== Prmt7 – Protein arginine N-methyltransferase 7, Mus musculus ==

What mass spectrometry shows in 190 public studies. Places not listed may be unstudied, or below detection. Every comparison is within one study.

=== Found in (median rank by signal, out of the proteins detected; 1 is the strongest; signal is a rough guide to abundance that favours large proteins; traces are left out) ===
round spermatids — rank 860 of 6100 (2 studies, 760 to 960)
spermatocytes — rank 1100 of 7000 (1 study)
CGR8 cells — rank 1100 of 6000 (1 study)
NSC-34 cells — rank 1100 of 6300 (1 study)
retinal progenitor cells — rank 1000 of 4700 (1 study)
pluripotent stem cells — rank 1400 of 7000 (1 study)
gastruloids — rank 1400 of 5000 (1 study)
activated CD4+ T cells — rank 1500 of 4600 (2 studies, 1300 to 1600)
testis — rank 1700 of 5500 (8 studies, middle half 1400 to 2100)
reticulocytes — rank 1100 of 2500 (1 study)
MH22a cells — rank 1900 of 6300 (1 study)
Ba/F3 cells — rank 1700 of 4900 (3 studies, 1600 to 2200)
cancer-associated fibroblasts — rank 1900 of 5500 (1 study)
mini-oocytes — rank 2000 of 6000 (1 study)
late 1-cell embryo — rank 1900 of 5200 (2 studies, 1300 to 2500)
neuroblastoma tumor — rank 2400 of 8200 (2 studies, 1400 to 3400)
MII oocytes — rank 1900 of 5200 (2 studies, 1500 to 2400)
spermatogonia — rank 2100 of 5900 (2 studies, 1000 to 3100)
N9 microglia — rank 2200 of 6300 (1 study)
B cells — rank 2400 of 7500 (1 study)
embryonic stem cells — rank 2000 of 5000 (19 studies, middle half 1700 to 2800)
oocytes — rank 2000 of 4700 (2 studies, 1600 to 2300)
B16-F10 cells — rank 2500 of 7400 (1 study)
Th2 cells — rank 2500 of 7200 (2 studies, 2300 to 2600)
embryo head — rank 2700 of 7400 (1 study)
small cell lung cancer cells — rank 2500 of 5700 (1 study)
full-grown oocytes — rank 2000 of 3800 (2 studies, 1800 to 2200)
lung adenocarcinoma cells — rank 2500 of 5500 (1 study)
blood progenitor cells — rank 3100 of 8300 (1 study)
embryo — rank 2500 of 5400 (2 studies, 1400 to 3600)
cortical astrocytes — rank 2800 of 6500 (1 study)
late 2-cell embryo — rank 2500 of 5200 (2 studies, 1500 to 3500)
MutuDC cells — rank 2800 of 6400 (1 study)
immortalized macrophages — rank 2500 of 4900 (1 study)
head — rank 2700 of 5800 (1 study)
CD8+ T cells — rank 3000 of 6800 (10 studies, middle half 2300 to 4000)
immortalized bone marrow-derived macrophages — rank 2700 of 5700 (2 studies, 1700 to 3700)
posterior presomitic mesoderm — rank 3200 of 7400 (1 study)
prefrontal cortex — rank 2900 of 6200 (1 study)
cytotoxic T cells — rank 3100 of 6600 (5 studies, 2500 to 3300)
IMG microglial cells — rank 3400 of 7700 (2 studies, 2800 to 3900)
activated B cells — rank 3400 of 7800 (2 studies, 3000 to 3800)
BV-2 cells — rank 3000 of 6200 (3 studies, 2600 to 3400)
ML-1 cells — rank 3200 of 7000 (1 study)
activated splenocytes — rank 2800 of 5000 (1 study)
retina — rank 3400 of 7500 (2 studies, 3200 to 3600)
pancreatic cancer organoids — rank 2800 of 5100 (1 study)
T cells — rank 3400 of 7400 (1 study)
E0771 cells — rank 3100 of 6000 (1 study)
muscle stem cells — rank 3300 of 6900 (1 study)
embryonic fibroblasts — rank 3200 of 6400 (16 studies, middle half 3000 to 3900)
blastocyst — rank 2700 of 4400 (3 studies, 2600 to 3700)
anterior presomitic mesoderm — rank 3500 of 7500 (1 study)
bone marrow inflammatory monocytes — rank 3400 of 6700 (1 study)
colon epithelial cells — rank 3300 of 6200 (2 studies, 2400 to 4300)
naive CD4+ T cells — rank 2700 of 3800 (1 study)
soleus muscle — rank 3000 of 4900 (2 studies, 2600 to 3500)
C2C12 cells — rank 3700 of 7200 (1 study)
hippocampus — rank 3700 of 7300 (7 studies, 3300 to 4700)
somites — rank 3800 of 7500 (1 study)
glomeruli — rank 4300 of 9700 (1 study)
AML cells — rank 3300 of 5600 (1 study)
kidney — rank 4100 of 8700 (2 studies, 3900 to 4300)
quadriceps muscle — rank 3100 of 4700 (2 studies, 2600 to 3600)
diaphragm — rank 3500 of 6100 (1 study)
ovary — rank 4000 of 7900 (1 study)
spinal cord stem cell cultures — rank 3200 of 4900 (1 study)
cortical neurons (Mus musculus with West Nile virus) — rank 3200 of 4800 (1 study)
cardiac outflow tract — rank 3600 of 6200 (1 study)
primary neurons — rank 4500 of 9200 (1 study)
mIMCD3 cells — rank 3400 of 5400 (1 study)
cortical neurons — rank 3900 of 6900 (3 studies, 3100 to 6000)
dentate gyrus — rank 3200 of 4700 (1 study)
primary myoblasts — rank 3600 of 6000 (1 study)
striatum — rank 4400 of 8800 (1 study)
pericytes — rank 3400 of 5000 (1 study)
skeletal muscle — rank 3700 of 6100 (2 studies, 2400 to 5000)
lymph node T cells — rank 4000 of 7000 (1 study)
midbrain — rank 3400 of 5100 (1 study)
CD4+ T cells — rank 4100 of 7200 (4 studies, 3900 to 4400)
hypothalamus — rank 4000 of 6600 (2 studies, 3500 to 4400)
cortex — rank 4200 of 6700 (1 study)
thalamus — rank 4800 of 8800 (1 study)
hematopoietic progenitor cells — rank 4200 of 6600 (1 study)
cerebral cortex — rank 4400 of 7000 (5 studies, 4100 to 5300)
thymus — rank 4700 of 8000 (1 study)
RAW264.7 cells — rank 4200 of 6200 (1 study)
NIH-3T3 cells — rank 4400 of 6800 (2 studies, 4000 to 4700)
fibroblasts — rank 4900 of 7900 (1 study)
brain — rank 4600 of 6900 (11 studies, middle half 3900 to 5000)
podocytes — rank 4800 of 7400 (1 study)
liver — rank 5100 of 7800 (5 studies, 4500 to 5500)
pancreatic cancer cells — rank 4900 of 7100 (1 study)
spleen — rank 5400 of 8800 (2 studies, 5200 to 5700)
hippocampal neurons — rank 5300 of 8000 (1 study)
MIN6 cells — rank 5600 of 8300 (1 study)
visceral adipose tissue — rank 6000 of 8700 (1 study)

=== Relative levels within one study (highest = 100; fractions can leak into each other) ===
MII oocytes 100, late 1-cell embryo 87, blastocyst 54, 4-cell embryo 50, down to 8-cell embryo 30
BV-2 cells 100, microglia 10
paw skin 100, sciatic nerve 23, dorsal spinal cord 19, dorsal root ganglion 15
fractions of neural stem cells: cytosol 100, whole 47, nucleus 11

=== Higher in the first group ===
primary B cells from mouse lymph nodes; activated vs naive: 21x (n=3)
CD19+ B cells sorted from lymph nodes of adult C57BL/6 mice; LPS and IL-4 (24 h) vs naive: 6.9x (n=3)
B cells purified from lymph nodes of adult C57BL/6 mice; anti-CD40 (40 h) vs naive: 2.6x (n=3)
B cells purified from lymph nodes of adult C57BL/6 mice; anti-CD40 + IL-4 (40 h) vs naive: 6.4x (n=3)
B cells purified from lymph nodes of adult C57BL/6 mice; anti-IgM (40 h) vs naive: 7.2x (n=3)
B cells purified from lymph nodes of adult C57BL/6 mice; anti-IgM + anti-CD40 (40 h) vs naive: 9.3x (n=3); this study has 2 more such comparisons
sorted CD45-intermediate B220-intermediate IgM-negative pro- and pre-B cell precursors from bone marrow of mice; leukemia with heterozygous mutant IL7R vs control pro/pre-B cells: quantified only in IL7R het leukemia (n=3)
sorted CD45-intermediate B220-intermediate IgM-negative pro- and pre-B cell precursors from bone marrow of mice; leukemia with homozygous mutant IL7R vs control pro/pre-B cells: quantified only in IL7R hom leukemia (n=3)
CD8+ T cells from wild-type mice; CD3/CD28 stimulation for 48 h vs not stimulated, Foxk1 knockout: 3.9x (n=4)
cultured mouse cells with wild-type ZNG1; Beng50 vs untreated, wild-type cells: 1.6x (n=4)
mouse embryonic stem cells (E14TG2a) differentiated towards epiblast-like cells; 72 h of epiblast-like cell induction vs untreated: 1.5x (n=4)
mouse E14Tg2a embryonic stem cells; epiblast-like stem cells (72 h) vs 2iL ground state: 1.7x (n=3)
mouse E14Tg2a embryonic stem cells; 2iL to serum/LIF for 7 days vs 2iL: 1.5x (n=3)
whole lenses of postnatal day 30 C57BL/6J mice vs whole lenses of postnatal day 1 C57BL/6J mice; postnatal day 30 vs postnatal day 1, wild type: 1.4x (n=3)
cytoplasmic fraction of livers from 3-month-old C57BL/6 mice; hepatocyte-specific Atg7 knockout vs control: 2.8x
allograft tumors of mouse melanoma cells grown in C57BL/6 mice; Ndufs4 knockout vs non-targeting control: 1.5x (n=4)
neural stem cells differentiated in culture from mouse E14 embryonic stem cells; Mettl9 knockout vs wild type: 1.9x (n=3)

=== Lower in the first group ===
mouse oocytes and preimplantation embryos; 8-cell embryo vs 4-cell embryo: 1.7x (n=3)
splenic follicular B cells from mice, sorted and activated in culture with anti-IgM and IL-4 for 24 h; Myc knockout vs control: 1.8x (n=3)
mouse Ba/F3 cells expressing FLT3-ITD with the insertion in the tyrosine kinase domain; quizartinib (24 h) vs untreated: 1.6x (n=4)
single pre-implantation mouse embryos; mTOR inhibitor (5 days) vs normal E4.5: 1.8x (n=4)
membrane fraction of bone marrow cells from INR leukemic mice co-cultured with bone marrow endothelial cells; Compound 27 Elovl1 inhibitor (7 days) vs vehicle: 1.7x (n=3)
brain of C57BL/6J mice; 4 weeks vs 1 week of age: 1.8x (n=9)
mouse embryonic fibroblasts and early iPSC colonies during reprogramming with Yamanaka factors; CYLD-deficient vs wild-type, day 3 of reprogramming: 2.7x (n=3)
mouse embryonic fibroblasts and early iPSC colonies during reprogramming with Yamanaka factors; CYLD-deficient vs wild-type, day 4 of reprogramming: 2.1x (n=3)
mouse embryonic stem cell-derived gastruloids; 48 h vs 0 h: 2x (n=3)
mouse embryonic stem cell-derived gastruloids; 72 h vs 0 h: 1.9x (n=3)
mouse embryonic stem cell-derived gastruloids; 96 h vs 0 h: 1.8x (n=3)
mouse embryonic stem cell-derived gastruloids; 120 h vs 0 h: 1.6x (n=3)
mouse Hepa1-6 hepatoma cells; 6-AN/Cys@ZIF-8 (24 h) vs untreated: 1.6x (n=4)
mouse oocytes and preimplantation embryos; late 2-cell embryo vs late 1-cell embryo: 1.9x (n=3)
back skin of adult mice; imiquimod with vehicle gel vs vehicle gel only: 1.6x (n=6)
sorted male germ cells from mouse testis; zygotene vs leptotene spermatocytes: 1.5x (n=3)
spleen of C57BL/6J mice; 4 weeks vs 1 week of age: 1.7x (n=10)
testis of 11-month-old male mice; human aromatase overexpression (AROM+) vs wild type: 3.5x (n=3)

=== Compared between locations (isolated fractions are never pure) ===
mouse neural stem cells; nucleus vs whole cell input: 3.9x lower (n=4)
mouse neural stem cells; nucleus vs cytosol: 8.4x lower (n=4)